# Right ventricular proteome of mice on high-fat diet with L-NAME compared with chow

Adult mice were fed a high-fat diet with the nitric oxide synthase inhibitor L-NAME, a two-hit model of heart failure with preserved ejection fraction. Their right ventricles were compared with those of chow-fed mice. The right ventricle was sampled as whole tissue.

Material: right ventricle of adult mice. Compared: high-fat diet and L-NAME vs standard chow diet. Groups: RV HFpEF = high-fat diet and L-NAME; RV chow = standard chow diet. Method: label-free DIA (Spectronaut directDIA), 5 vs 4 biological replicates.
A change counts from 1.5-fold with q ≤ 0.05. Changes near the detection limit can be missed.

Of 4879 proteins tested, 14 were higher and 4 lower in “RV HFpEF” than in “RV chow”.

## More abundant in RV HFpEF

| gene | name | fold | same direction in |
| --- | --- | --- | --- |
| Hmgcs2 | Hydroxymethylglutaryl-CoA synthase, mitochondrial | 6.8-fold | 5/5 |
| Pdk4 | [Pyruvate dehydrogenase (acetyl-transferring)] kinase isozyme 4, mitochondrial | 3.3-fold | 5/5 |
| Abhd5 | 1-acylglycerol-3-phosphate O-acyltransferase ABHD5 | 2.9-fold | 5/5 |
| Apoa4 | Apolipoprotein A-IV | 2.8-fold | 5/5 |
| Acot1 | Acyl-coenzyme A thioesterase 1 | 2-fold | 5/5 |
| Impa2 | Inositol monophosphatase 2 | 1.9-fold | 5/5 |
| Cat | Catalase | 1.8-fold | 5/5 |
| Ephx2 | Bifunctional epoxide hydrolase 2 | 1.7-fold | 5/5 |
| Acox1 | Peroxisomal acyl-coenzyme A oxidase 1 | 1.7-fold | 5/5 |
| Plbd1 | Phospholipase B-like 1 | 1.7-fold | 5/5 |
| Agpat3 | 1-acyl-sn-glycerol-3-phosphate acyltransferase gamma | 1.6-fold | 5/5 |
| Nudt7 | Peroxisomal coenzyme A diphosphatase NUDT7 | 1.6-fold | 5/5 |
| Vwa8 | von Willebrand factor A domain-containing protein 8 | 1.6-fold | 5/5 |
| Dbi | Acyl-CoA-binding protein | 1.5-fold | 5/5 |

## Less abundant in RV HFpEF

| gene | name | fold | same direction in |
| --- | --- | --- | --- |
| Gcat | 2-amino-3-ketobutyrate coenzyme A ligase, mitochondrial | 2.4-fold | 5/5 |
| Pxdn | Peroxidasin homolog | 1.9-fold | 5/5 |
| Tmlhe | Trimethyllysine dioxygenase, mitochondrial | 1.7-fold | 5/5 |
| Zbed5 | SCAN domain containing 3 | 1.6-fold | 5/5 |

Increases centre on fatty acid and ketone metabolism (Hmgcs2, Pdk4, Abhd5, Acot1, Dbi) and on peroxisomal proteins (Acox1, catalase, Nudt7). This is the expected response of heart muscle to high dietary fat. The rise in apolipoprotein A-IV likely reflects plasma lipoproteins altered by the diet.